== GFP-N-WASP interaction partners in mouse pancreatic cancer cells after 60 min of LPA stimulation ==

N-WASP promotes Arp2/3-dependent actin polymerisation and is proposed to steer pancreatic cancer cells up gradients of lysophosphatidic acid (LPA) by regulating recycling of the LPA receptor LPAR1. N-WASP-deficient KPC-derived pancreatic cancer cells expressing GFP-tagged human N-WASP or GFP alone were exposed to LPA for 60 minutes. Bound proteins were then isolated with GFP-Trap beads.

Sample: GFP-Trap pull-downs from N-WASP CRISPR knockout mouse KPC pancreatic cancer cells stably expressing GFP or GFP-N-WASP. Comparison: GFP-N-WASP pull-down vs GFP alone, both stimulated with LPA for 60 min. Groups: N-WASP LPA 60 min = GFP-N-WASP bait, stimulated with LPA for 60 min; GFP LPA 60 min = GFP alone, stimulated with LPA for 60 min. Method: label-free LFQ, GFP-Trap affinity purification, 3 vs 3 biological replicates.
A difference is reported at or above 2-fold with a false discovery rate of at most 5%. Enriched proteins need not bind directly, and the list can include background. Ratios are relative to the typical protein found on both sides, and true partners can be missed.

Of 979 proteins tested, 3 were enriched.

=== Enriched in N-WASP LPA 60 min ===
- WAS/WASL-interacting protein family member 2 (Wipf2) [Q6PEV3] [120x, 3/3 agree, q=0.0002]
- Actin nucleation-promoting factor WASL (Wasl) [Q91YD9] [87x, 3/3 agree, q=0.0002]
- WAS/WASL-interacting protein family member 1 (Wipf1) [Q8K1I7] [17x, 3/3 agree, q=0.0005]

Standing out are Wipf1 and Wipf2, members of the WIP family that form a stable complex with N-WASP. The bait is detected as Wasl because the human and mouse proteins share most peptides.